## Fructose-bisphosphate aldolase 3, chloroplastic (FBA3), Arabidopsis thaliana

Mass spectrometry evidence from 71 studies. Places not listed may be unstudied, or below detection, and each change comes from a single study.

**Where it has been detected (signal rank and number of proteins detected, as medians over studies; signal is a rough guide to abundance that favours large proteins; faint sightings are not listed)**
- cell suspension culture  #95 of 4800 (1 study)
- seedling (Arabidopsis thaliana with Actinacidiphila cocklensis)  #68 of 2400 (1 study)
- seedling (Arabidopsis thaliana with Actinacidiphila bryophytorum)  #70 of 2400 (1 study)
- cultured cells  #120 of 3500 (3 studies, 72 to 130)
- root  #160 of 4800 (7 studies, 45 to 360)
- shoot  #170 of 4100 (6 studies, 34 to 1800)
- embryo  #140 of 1900 (1 study)
- seed  #150 of 1400 (3 studies, 140 to 180)
- dry seed  #220 of 2800 (1 study)
- whole plant  #370 of 4600 (5 studies, 150 to 1200)
- leaf epidermis (Arabidopsis thaliana with Fusarium graminearum)  #350 of 3600 (1 study)
- seedling  #360 of 3800 (19 studies, middle half 210 to 440)
- leaf epidermis  #370 of 3700 (1 study)
- leaf trichomes  #210 of 940 (1 study)
- rosette  #460 of 3100 (4 studies, 250 to 880)
- leaf  #480 of 2300 (16 studies, middle half 430 to 610)
- mature pollen  #940 of 3700 (1 study)

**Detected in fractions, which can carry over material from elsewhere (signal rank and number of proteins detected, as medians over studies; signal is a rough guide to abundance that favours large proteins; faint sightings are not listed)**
- cell suspension culture, soluble fraction  #130 of 6000 (1 study)
- hypocotyl, cytosol  #190 of 2900 (1 study)
- cotyledon, soluble fraction  #220 of 1800 (1 study)
- seed, polysomes  #380 of 5300 (1 study)
- seed, monosomes  #430 of 6300 (1 study)
- hypocotyl, membranes  #200 of 910 (1 study)
- shoot, thylakoids  #380 of 2600 (1 study)
- leaf, cell wall  #540 of 2300 (1 study)
- inflorescence, nuclei-enriched extract  #670 of 3200 (1 study)

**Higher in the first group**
- leaves of Arabidopsis thaliana; amiNAA10 knockdown vs wild type: 1.6-fold (n=3)
- seeds of Arabidopsis thaliana accession Cvi-0 vs seeds of Arabidopsis thaliana accession Col-0; Cvi-0 vs Col-0, imbibed seeds, monosomal fraction: 3-fold (n=3)
- 6-day-old Arabidopsis thaliana Col-0 seedlings; lincomycin vs untreated, in Col-0: 1.6-fold (n=3)
- Arabidopsis thaliana Col-0 plants; nitrogen starvation vs control with nitrogen: 1.6-fold (n=4)

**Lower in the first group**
- seeds of Arabidopsis thaliana accession Col-0; imbibed (48 h) vs after-ripened seeds, monosomal fraction: 2.7-fold (n=3)
- seeds of Arabidopsis thaliana accession Col-0; imbibed (48 h) vs freshly harvested seeds, polysomal fraction: 3.5-fold (n=3)

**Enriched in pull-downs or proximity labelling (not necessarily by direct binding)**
- anti-GFP pull-downs of granule-enriched lysate from Arabidopsis thaliana seedlings grown in liquid culture at room temperature; GAPCP1-GFP pull-down vs GFP alone: 3.3-fold (n=4)
- streptavidin pull-downs from 7-day-old Arabidopsis thaliana seedlings expressing TurboID-Venus-ROP6 vs streptavidin pull-downs from 7-day-old Arabidopsis thaliana seedlings expressing TurboID-YFP; TurboID-ROP6 pull-down vs TurboID-YFP alone, both mock-treated: 4.1-fold (n=3)
- streptavidin pull-downs from 7-day-old Arabidopsis thaliana seedlings expressing TurboID-Venus-ROP6 vs streptavidin pull-downs from 7-day-old Arabidopsis thaliana seedlings expressing TurboID-YFP; TurboID-ROP6 pull-down vs TurboID-YFP alone, both IAA-treated: 14-fold (n=3)